**fabp2, Fatty acid-binding protein 2 in Danio rerio**

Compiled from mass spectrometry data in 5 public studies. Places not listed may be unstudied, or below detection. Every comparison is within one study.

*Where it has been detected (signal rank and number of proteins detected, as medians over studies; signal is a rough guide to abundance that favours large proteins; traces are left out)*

liver: rank 370 of 3000 (2 studies, 180 to 570)
embryo: rank 690 of 7700 (1 study)
larva: rank 720 of 6000 (1 study)
larval trunk: rank 3900 of 6800 (1 study)